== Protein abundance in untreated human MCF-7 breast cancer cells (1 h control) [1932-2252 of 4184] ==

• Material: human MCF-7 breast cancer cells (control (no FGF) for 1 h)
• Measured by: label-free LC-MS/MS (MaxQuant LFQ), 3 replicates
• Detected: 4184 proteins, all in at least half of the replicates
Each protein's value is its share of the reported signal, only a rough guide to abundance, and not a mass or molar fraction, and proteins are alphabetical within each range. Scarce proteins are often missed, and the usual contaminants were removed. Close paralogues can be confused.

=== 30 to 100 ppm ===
• ABHD10 [Q9NUJ1]
• ACAD9 [Q9H845]
• ACBD5 [Q5T8D3]
• ACOX3 [O15254]
• ACSL3 [O95573]
• ADPGK [Q9BRR6]
• AFDN [P55196]
• AKAP8 [O43823]
• AKT1 [P31749]
• ALAD [P13716]
• ALDH3A2 [P51648]
• ALG5 [Q9Y673]
• APIP [Q96GX9]
• ARHGEF1 [Q92888]
• ARK2N [Q96B23]
• ARPC5L [Q9BPX5]
• ARRB1 [P49407]
• ASF1A [Q9Y294]
• ASF1B [Q9NVP2]
• ASNS [P08243]
• ATP6V0D1 [P61421]
• BCAM [P50895]
• BRD3 [Q15059]
• C9orf78 [Q9NZ63]
• CANT1 [Q8WVQ1]
• CAST [P20810]
• CCAR1 [Q8IX12]
• CCDC43 [Q96MW1]
• CD2AP [Q9Y5K6]
• CD55 [P08174]
• CDK4 [P11802]
• CHAMP1 [Q96JM3]
• CHERP [Q8IWX8]
• CHMP2B [Q9UQN3]
• CHMP4A [Q9BY43]
• CHRAC1 [Q9NRG0]
• CLPB [Q9H078]
• CLPTM1 [O96005]
• CLPTM1L [Q96KA5]
• CMAS [Q8NFW8]
• CNPY3 [Q9BT09]
• COA6 [Q5JTJ3]
• COASY [Q13057]
• CPNE1 [Q99829]
• CPPED1 [Q9BRF8]
• CPT2 [P23786]
• CRABP1 [P29762]
• CRADD [P78560]
• CRNKL1 [Q9BZJ0]
• CRYZL1 [O95825]
• CSNK1A1/CSNK1A1L [P48729]
• CUX1 [P39880]
• CWC15 [Q9P013]
• CYBA [P13498]
• CYFIP1 [Q7L576]
• DCAF7 [P61962]
• DCPS [Q96C86]
• DCTN3 [O75935]
• DDX18 [Q9NVP1]
• DDX41 [Q9UJV9]
• DFFA [O00273]
• DHX38 [Q92620]
• DNAJA3 [Q96EY1]
• DRG1 [Q9Y295]
• EIF2AK2 [P19525]
• EIF2B5 [Q13144]
• ELMO3 [Q96BJ8]
• ELP1 [O95163]
• EMC8 [O43402]
• ENO2 [P09104]
• EPB41 [P11171]
• ERBB2 [P04626]
• ESYT2 [A0FGR8]
• EXOSC3 [Q9NQT5]
• EXOSC4 [Q9NPD3]
• EXOSC7 [Q15024]
• F11R [Q9Y624]
• FAH [P16930]
• FAM3C [Q92520]
• FDXR [P22570]
• FIP1L1 [Q6UN15]
• FKBP11 [Q9NYL4]
• FKBP2 [P26885]
• FKBP8 [Q14318]
• FTSJ3 [Q8IY81]
• GAB1 [Q13480]
• GADD45GIP1 [Q8TAE8]
• GBA1 [P04062]
• GCLM [P48507]
• GIT1 [Q9Y2X7]
• GLB1 [P16278]
• GMDS [O60547]
• GOLPH3 [Q9H4A6]
• GRHL2 [Q6ISB3]
• GRIPAP1 [Q4V328]
• GRN [P28799]
• GTF2F2 [P13984]
• GTF3C1 [Q12789]
• HAGH [Q16775]
• HDDC3 [Q8N4P3]
• HEATR6 [Q6AI08]
• HEXA [P06865]
• HEXB [P07686]
• HEXIM1 [O94992]
• HMGCS1 [Q01581]
• HPCAL1/HPCA [P37235]
• HUWE1 [Q7Z6Z7]
• IGF2R [P11717]
• IMPDH1 [P20839]
• INIP [Q9NRY2]
• IRF2BP2 [Q7Z5L9]
• ISYNA1 [Q9NPH2]
• ITGA2 [P17301]
• KBTBD7 [Q8WVZ9]
• KIFBP [Q96EK5]
• LEMD2 [Q8NC56]
• LGMN [Q99538]
• LLPH [Q9BRT6]
• LRATD2 [Q96KN1]
• LRRC1 [Q9BTT6]
• LSM1 [O15116]
• LSM14A [Q8ND56]
• LSS [P48449]
• LYAR [Q9NX58]
• LYPLAL1 [Q5VWZ2]
• MAD2L1 [Q13257]
• MAPK13 [O15264]
• MEAK7 [Q6P9B6]
• MLF2 [Q15773]
• MOGS [Q13724]
• MPC1 [Q9Y5U8]
• MPDU1 [O75352]
• MPST [P25325]
• MRE11 [P49959]
• MRFAP1/MRFAP1L1 [Q9Y605]
• MRPL13 [Q9BYD1]
• MRPL32 [Q9BYC8]
• MRPL38 [Q96DV4]
• MRPL39 [Q9NYK5]
• MRPL40 [Q9NQ50]
• MRPL43 [Q8N983]
• MRPL47 [Q9HD33]
• MRPL50 [Q8N5N7]
• MRPS16 [Q9Y3D3]
• MRPS28 [Q9Y2Q9]
• MSI2 [Q96DH6]
• MTX1 [Q13505]
• MTX2 [O75431]
• MYH10 [P35580]
• MYLK [Q15746]
• MYO6 [Q9UM54]
• NACC1 [Q96RE7]
• NAGK [Q9UJ70]
• NAT10 [Q9H0A0]
• NCAPH [Q15003]
• NCBP2 [P52298]
• NCKAP1 [Q9Y2A7]
• NDUFA9 [Q16795]
• NDUFAF2 [Q8N183]
• NDUFB8 [O95169]
• NDUFS5 [O43920]
• NELFB [Q8WX92]
• NELFE [P18615]
• NFIC [P08651]
• NIP7 [Q9Y221]
• NLN [Q9BYT8]
• NMD3 [Q96D46]
• NMT1 [P30419]
• NOP10 [Q9NPE3]
• NOP2 [P46087]
• NPEPL1 [Q8NDH3]
• NRDC [O43847]
• NSDHL [Q15738]
• NUBP2 [Q9Y5Y2]
• NUF2 [Q9BZD4]
• NUP107 [P57740]
• NUP133 [Q8WUM0]
• NUP155 [O75694]
• NUP205 [Q92621]
• NUP54 [Q7Z3B4]
• NUP98 [P52948]
• NXF1 [Q9UBU9]
• OCLN [Q16625]
• OSBP [P22059]
• OSTF1 [Q92882]
• OTUD6B [Q8N6M0]
• OVCA2 [Q8WZ82]
• P4HA1 [P13674]
• PALS1 [Q8N3R9]
• PBRM1 [Q86U86]
• PCCA [P05165]
• PDCL3 [Q9H2J4]
• PDHX [O00330]
• PDS5A [Q29RF7]
• PDS5B [Q9NTI5]
• PEF1 [Q9UBV8]
• PLCG1 [P19174]
• PLD3 [Q8IV08]
• PLRG1 [O43660]
• POLD2 [P49005]
• POLDIP2 [Q9Y2S7]
• POLDIP3 [Q9BY77]
• POLE4 [Q9NR33]
• POLR1G [O15446]
• POLR2B [P30876]
• POLR2I [P36954]
• POP7 [O75817]
• PPCS [Q9HAB8]
• PPIH [O43447]
• PPM1B [O75688]
• PPP1R13L [Q8WUF5]
• PPP4R3A [Q6IN85]
• PPP6C [O00743]
• PRCC [Q92733]
• PREPL [Q4J6C6]
• PRKAG1 [P54619]
• PRKAR2A [P13861]
• PRKRA [O75569]
• PRMT6 [Q96LA8]
• PRRC2C [Q9Y520]
• PSMG1 [O95456]
• PSMG2 [Q969U7]
• PTBP3 [O95758]
• PTK7 [Q13308]
• PTPRF [P10586]
• PURB [Q96QR8]
• PUS1 [Q9Y606]
• PYCR2 [Q96C36]
• RACGAP1 [Q9H0H5]
• RANBP3 [Q9H6Z4]
• RBBP9 [O75884]
• RBM22 [Q9NW64]
• RDX [P35241]
• RFC4 [P35249]
• RFC5 [P40937]
• RHEB [Q15382]
• RLIG1 [Q8N999]
• RPRD2 [Q5VT52]
• RRP1 [P56182]
• RSBN1L [Q6PCB5]
• RSF1 [Q96T23]
• RSU1 [Q15404]
• SAMM50 [Q9Y512]
• SAP30 [O75446]
• SAR1B [Q9Y6B6]
• SARS2 [Q9NP81]
• SBNO1 [A3KN83]
• SCRIB [Q14160]
• SCYL1 [Q96KG9]
• SCYL2 [Q6P3W7]
• SEC11A [P67812]
• SEC24B [O95487]
• SEC61A1 [P61619]
• SEH1L [Q96EE3]
• SEL1L [Q9UBV2]
• SH3GL1 [Q99961]
• SHPK [Q9UHJ6]
• SIRT5 [Q9NXA8]
• SLC29A1 [Q99808]
• SLK [Q9H2G2]
• SLTM [Q9NWH9]
• SMARCA4 [P51532]
• SMCHD1 [A6NHR9]
• SNAP23 [O00161]
• SNX12 [Q9UMY4]
• SNX27 [Q96L92]
• SON [P18583]
• SRGAP2 [O75044]
• SRPK2 [P78362]
• SRSF11 [Q05519]
• SSH3 [Q8TE77]
• STAG2 [Q8N3U4]
• STAMBP [O95630]
• STAT1 [P42224]
• STAT3 [P40763]
• STK10 [O94804]
• STK3 [Q13188]
• STT3B [Q8TCJ2]
• STX12 [Q86Y82]
• STX5 [Q13190]
• SUPT5H [O00267]
• SYMPK [Q92797]
• SYNJ2BP [P57105]
• SZRD1 [Q7Z422]
• TBC1D15 [Q8TC07]
• TBCC [Q15814]
• TBL2 [Q9Y4P3]
• TBL3 [Q12788]
• TCF25 [Q9BQ70]
• TECR [Q9NZ01]
• TMEM165 [Q9HC07]
• TMX2 [Q9Y320]
• TNKS1BP1 [Q9C0C2]
• TRA2A [Q13595]
• TRAPPC3 [O43617]
• TRAPPC4 [Q9Y296]
• TRIAP1 [O43715]
• TRIM24 [O15164]
• TRIP13 [Q15645]
• TSPYL5 [Q86VY4]
• TUBG1/TUBG2 [P23258]
• TXNRD2 [Q9NNW7]
• UBA5 [Q9GZZ9]
• UBE2A [P49459]
• UBE2G1 [P62253]
• UBE2H [P62256]
• UBE2O [Q9C0C9]
• UBE2Q1 [Q7Z7E8]
• UBXN1 [Q04323]
• UFD1 [Q92890]
• UQCC2 [Q9BRT2]
• UQCC6 [Q69YU5]
• USP39 [Q53GS9]
• UTP14A [Q9BVJ6]
• WDR82 [Q6UXN9]
• YEATS4 [O95619]
• YES1 [P07947]
• YLPM1 [P49750]
• ZC3H18 [Q86VM9]
• ZMAT2 [Q96NC0]
• ZRANB2 [O95218]